Bordetella pertussis BP2397, Glutathione import ATP-binding protein GsiA [Q7VW69]

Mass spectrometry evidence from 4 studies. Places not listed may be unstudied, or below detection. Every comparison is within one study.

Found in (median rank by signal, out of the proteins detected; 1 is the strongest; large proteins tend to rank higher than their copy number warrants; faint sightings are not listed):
cultured cells | rank 700 of 1500 (4 studies, 430 to 860)

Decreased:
Bordetella pertussis Tohama I cultured in Steiner-Scholte medium; iron-depleted vs iron-replete medium, hfq mutant: 1.8-fold (n=4)
Bordetella pertussis Tohama I bacterial cells grown in Stainer-Scholte medium; JN1 rplN 5'-UTR mutant vs wild type: 3.4-fold (n=3)
Bordetella pertussis Tohama I cells grown in Stainer-Scholte medium; 50 mM MgSO4 modulating conditions vs non-modulating conditions, in wild type: 1.8-fold (n=5)